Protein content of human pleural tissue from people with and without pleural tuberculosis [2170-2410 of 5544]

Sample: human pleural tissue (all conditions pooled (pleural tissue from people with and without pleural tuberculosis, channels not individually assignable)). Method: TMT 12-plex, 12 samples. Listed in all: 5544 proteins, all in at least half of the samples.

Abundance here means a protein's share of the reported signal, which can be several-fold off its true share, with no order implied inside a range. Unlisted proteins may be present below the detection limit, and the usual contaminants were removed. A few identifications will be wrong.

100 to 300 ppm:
gene	description
ABCC1	Multidrug resistance-associated protein 1
ABI3BP	Target of Nesh-SH3
ACAD9	Complex I assembly factor ACAD9, mitochondrial
ADAM9	Disintegrin and metalloproteinase domain-containing protein 9
AFAP1	Actin filament-associated protein 1
AGFG1	Arf-GAP domain and FG repeat-containing protein 1
AIMP2	Aminoacyl tRNA synthase complex-interacting multifunctional protein 2
AK3	GTP:AMP phosphotransferase AK3, mitochondrial
AKT1	RAC-alpha serine/threonine-protein kinase
ALG5	Dolichyl-phosphate beta-glucosyltransferase
AMPD3	AMP deaminase 3
AQR	RNA helicase aquarius
ARFGAP2	ADP-ribosylation factor GTPase-activating protein 2
ARHGEF18	Rho guanine nucleotide exchange factor 18
ARL2	ADP-ribosylation factor-like protein 2
ARPIN	Arpin
ASMTL	Probable bifunctional dTTP/UTP pyrophosphatase/methyltransferase protein
ATAD1	Outer mitochondrial transmembrane helix translocase
ATG16L1	Autophagy-related protein 16-1
ATP6V1G1	V-type proton ATPase subunit G 1
BLTP3B	Bridge-like lipid transfer protein family member 3B
C11orf54	Ester hydrolase C11orf54
CAPNS1	Calpain small subunit 1
CASP7	Caspase-7
CBR3	Carbonyl reductase [NADPH] 3
CC2D1B	Coiled-coil and C2 domain-containing protein 1B
CD248	Endosialin
CDH5	Cadherin-5
CDV3	Protein CDV3 homolog
CHMP1A	Charged multivesicular body protein 1a
CHP1	Calcineurin B homologous protein 1
CLEC11A	C-type lectin domain family 11 member A
CNOT10	CCR4-NOT transcription complex subunit 10
COPS5	COP9 signalosome complex subunit 5
CPN1	Carboxypeptidase N catalytic chain
CPN2	Carboxypeptidase N subunit 2
CRELD1	Protein disulfide isomerase CRELD1
CRNKL1	Crooked neck-like protein 1
CSNK2A1	Casein kinase II subunit alpha
CTNNBL1	Beta-catenin-like protein 1
CTSL	Procathepsin L
DAPK1	Death-associated protein kinase 1
DCUN1D1	DCN1-like protein 1
DDAH2	Putative hydrolase DDAH2
DDX41	Probable ATP-dependent RNA helicase DDX41
DOCK7	Dedicator of cytokinesis protein 7
DOK2	Docking protein 2
ECHDC1	Ethylmalonyl-CoA decarboxylase
EEF2K	Eukaryotic elongation factor 2 kinase
EFEMP2	EGF-containing fibulin-like extracellular matrix protein 2
EGLN1	Egl nine homolog 1
EIF3D	Eukaryotic translation initiation factor 3 subunit D
EIF3I	Eukaryotic translation initiation factor 3 subunit I
ELMOD2	ELMO domain-containing protein 2
FAF2	FAS-associated factor 2
FAM107B	Protein FAM107B
FCGR1A	High affinity immunoglobulin gamma Fc receptor I
FCGR2C	Low affinity immunoglobulin gamma Fc region receptor II-c
FGD2	FYVE, RhoGEF and PH domain-containing protein 2
FHL1	Four and a half LIM domains protein 1
FIP1L1	Pre-mRNA 3'-end-processing factor FIP1
FOLR2	Folate receptor beta
FUCA2	Plasma alpha-L-fucosidase
GABPA	GA-binding protein alpha chain
GCDH	Glutaryl-CoA dehydrogenase, mitochondrial
GDE1	Glycerophosphodiester phosphodiesterase 1
GGA1	ADP-ribosylation factor-binding protein GGA1
GGH	Gamma-glutamyl hydrolase
GIGYF2	GRB10-interacting GYF protein 2
GLRX3	Glutaredoxin-3
GM2A	Ganglioside GM2 activator
GNAS	Guanine nucleotide-binding protein G(s) subunit alpha isoforms short
GNPDA2	Glucosamine-6-phosphate deaminase 2
GOLGA2	Golgin subfamily A member 2
GPKOW	G-patch domain and KOW motifs-containing protein
GPRIN3	G protein-regulated inducer of neurite outgrowth 3
GRAMD4	GRAM domain-containing protein 4
GRHPR	Glyoxylate reductase/hydroxypyruvate reductase
GUCY1B1	Guanylate cyclase soluble subunit beta-1
GYS1	Glycogen [starch] synthase, muscle
GZMH	Granzyme H
HEBP1	Heme-binding protein 1
HEBP2	Heme-binding protein 2
HECTD3	E3 ubiquitin-protein ligase HECTD3
HERC4	Probable E3 ubiquitin-protein ligase HERC4
HMGB2	High mobility group protein B2
HMGN1	Non-histone chromosomal protein HMG-14
HNRNPD	Heterogeneous nuclear ribonucleoprotein D0
HNRNPF	Heterogeneous nuclear ribonucleoprotein F
HNRNPR	Heterogeneous nuclear ribonucleoprotein R
HPCAL1	Hippocalcin-like protein 1
HYI	Putative hydroxypyruvate isomerase
IGHV3-30	Immunoglobulin heavy variable 3-30
IGLV3-9	Immunoglobulin lambda variable 3-9
IMPDH1	Inosine-5'-monophosphate dehydrogenase 1
INTS3	Integrator complex subunit 3
KHDRBS1	KH domain-containing, RNA-binding, signal transduction-associated protein 1
KIAA0930	Uncharacterized protein KIAA0930
KIFBP	KIF-binding protein
KYNU	Kynureninase
LAIR1	Leukocyte-associated immunoglobulin-like receptor 1
LGALS8	Galectin-8
LMOD1	Leiomodin-1
LPCAT3	Lysophospholipid acyltransferase 5
LTN1	E3 ubiquitin-protein ligase listerin
LUC7L3	Luc7-like protein 3
LZTFL1	Leucine zipper transcription factor-like protein 1
MACROH2A2	Core histone macro-H2A.2
MALT1	Mucosa-associated lymphoid tissue lymphoma translocation protein 1
MAN1A1	Mannosyl-oligosaccharide 1,2-alpha-mannosidase IA
MAPKAPK3	MAP kinase-activated protein kinase 3
MAPRE2	Microtubule-associated protein RP/EB family member 2
MASP1	Mannan-binding lectin serine protease 1
MATN2	Matrilin-2
METAP1	Methionine aminopeptidase 1
MICAL1	[F-actin]-monooxygenase MICAL1
MRTO4	mRNA turnover protein 4 homolog
NDRG1	Protein NDRG1
NDUFB10	NADH dehydrogenase [ubiquinone] 1 beta subcomplex subunit 10
NDUFV2	NADH dehydrogenase [ubiquinone] flavoprotein 2, mitochondrial
NFATC4	Nuclear factor of activated T-cells, cytoplasmic 4
NGLY1	Peptide-N(4)-(N-acetyl-beta-glucosaminyl)asparagine amidase
NHLRC2	NHL repeat-containing protein 2
NSDHL	Sterol-4-alpha-carboxylate 3-dehydrogenase, decarboxylating
NUP155	Nuclear pore complex protein Nup155
NUP43	Nucleoporin Nup43
OAT	Ornithine aminotransferase, mitochondrial
OLFML1	Olfactomedin-like protein 1
OSBPL9	Oxysterol-binding protein-related protein 9
OSTF1	Osteoclast-stimulating factor 1
P2RX7	P2X purinoceptor 7
PATL1	Protein PAT1 homolog 1
PAXBP1	PAX3- and PAX7-binding protein 1
PBRM1	Protein polybromo-1
PCMT1	Protein-L-isoaspartate(D-aspartate) O-methyltransferase
PDHB	Pyruvate dehydrogenase E1 component subunit beta, mitochondrial
PHKB	Phosphorylase b kinase regulatory subunit beta
PHLDB2	Pleckstrin homology-like domain family B member 2
PHPT1	14 kDa phosphohistidine phosphatase
PIK3C3	Phosphatidylinositol 3-kinase catalytic subunit type 3
PIK3CB	Phosphatidylinositol 4,5-bisphosphate 3-kinase catalytic subunit beta isoform
PLSCR1	Phospholipid scramblase 1
PLVAP	Plasmalemma vesicle-associated protein
PON1	Serum paraoxonase/arylesterase 1
PPIL1	Peptidyl-prolyl cis-trans isomerase-like 1
PPP2R2A	Serine/threonine-protein phosphatase 2A 55 kDa regulatory subunit B alpha isoform
PPP3R1	Calcineurin subunit B type 1
PRCP	Lysosomal Pro-X carboxypeptidase
PRDX4	Peroxiredoxin-4
PRP4K	Serine/threonine-protein kinase PRP4 homolog
PSMB9	Proteasome subunit beta type-9
PSMD9	26S proteasome non-ATPase regulatory subunit 9
PTGES2	Prostaglandin E synthase 2
PTGES3	Prostaglandin E synthase 3
PTGR1	Prostaglandin reductase 1
PTPRJ	Receptor-type tyrosine-protein phosphatase eta
QDPR	Dihydropteridine reductase
QKI	KH domain-containing RNA-binding protein QKI
QNG1	Queuosine 5'-phosphate N-glycosylase/hydrolase
RAB21	Ras-related protein Rab-21
RAB6A	Ras-related protein Rab-6A
RAB8B	Ras-related protein Rab-8B
RAB9A	Ras-related protein Rab-9A
RAC1	Ras-related C3 botulinum toxin substrate 1
RB1	Retinoblastoma-associated protein
RBM12B	RNA-binding protein 12B
RBM27	RNA-binding protein 27
RBM4	RNA-binding protein 4
RBM47	RNA-binding protein 47
REPS1	RalBP1-associated Eps domain-containing protein 1
RFC2	Replication factor C subunit 2
RNASEH2B	Ribonuclease H2 subunit B
RNASET2	Ribonuclease T2
RNF123	E3 ubiquitin-protein ligase RNF123
RPL15	Large ribosomal subunit protein eL15
RPL36	Large ribosomal subunit protein eL36
RPL7L1	Ribosomal protein uL30-like
RPL8	Large ribosomal subunit protein uL2
RPS12	Small ribosomal subunit protein eS12
RPS17	Small ribosomal subunit protein eS17
RPS6	Small ribosomal subunit protein eS6
RSU1	Ras suppressor protein 1
RUSF1	RUS family member 1
SAR1A	Small COPII coat GTPase SAR1A
SCYL2	SCY1-like protein 2
SEH1L	Nucleoporin SEH1
SELENOP	Selenoprotein P
SEPTIN8	Septin-8
SERPINE2	Glia-derived nexin
SETD3	Actin-histidine N-methyltransferase
SF1	Splicing factor 1
SH3BGRL3	SH3 domain-binding glutamic acid-rich-like protein 3
SH3GLB2	Endophilin-B2
SIPA1	Signal-induced proliferation-associated protein 1
SLC12A7	Solute carrier family 12 member 7
SLC25A1	Tricarboxylate transport protein, mitochondrial
SLC25A6	ADP/ATP translocase 3
SLC30A1	Proton-coupled zinc antiporter SLC30A1
SLFN11	Schlafen family member 11
SLTM	SAFB-like transcription modulator
SNAP23	Synaptosomal-associated protein 23
SNF8	Vacuolar-sorting protein SNF8
SNW1	SNW domain-containing protein 1
SORBS2	Sorbin and SH3 domain-containing protein 2
SORBS3	Vinexin
SOS1	Son of sevenless homolog 1
SPCS2	Signal peptidase complex subunit 2
SPG11	Spatacsin
SRC	Proto-oncogene tyrosine-protein kinase Src
SRM	Spermidine synthase
SRRM1	Serine/arginine repetitive matrix protein 1
STUB1	E3 ubiquitin-protein ligase CHIP
STX12	Syntaxin-12
STX8	Syntaxin-8
SYNE3	Nesprin-3
TAPBP	Tapasin
TARDBP	TAR DNA-binding protein 43
TBCK	TBC domain-containing protein kinase-like protein
TFG	Protein TFG
TMEM192	Transmembrane protein 192
TMEM33	Transmembrane protein 33
TNPO1	Transportin-1
TUT7	Terminal uridylyltransferase 7
TXNL1	Thioredoxin-like protein 1
UBA7	Ubiquitin-like modifier-activating enzyme 7
UBE2N	Ubiquitin-conjugating enzyme E2 N
UBXN1	UBX domain-containing protein 1
UFD1	Ubiquitin recognition factor in ER-associated degradation protein 1
UNC13D	Protein unc-13 homolog D
USP39	Ubiquitin carboxyl-terminal hydrolase 39
VPS13A	Intermembrane lipid transfer protein VPS13A
VPS33A	Vacuolar protein sorting-associated protein 33A
VPS4A	Vacuolar protein sorting-associated protein 4A
VPS51	Vacuolar protein sorting-associated protein 51 homolog
VTI1B	Vesicle transport through interaction with t-SNAREs homolog 1B
WDR82	WD repeat-containing protein 82
WTAP	Pre-mRNA-splicing regulator WTAP
XRN2	5'-3' exoribonuclease 2
YWHAB	14-3-3 protein beta/alpha
ZCCHC8	Zinc finger CCHC domain-containing protein 8
ZPR1	Zinc finger protein ZPR1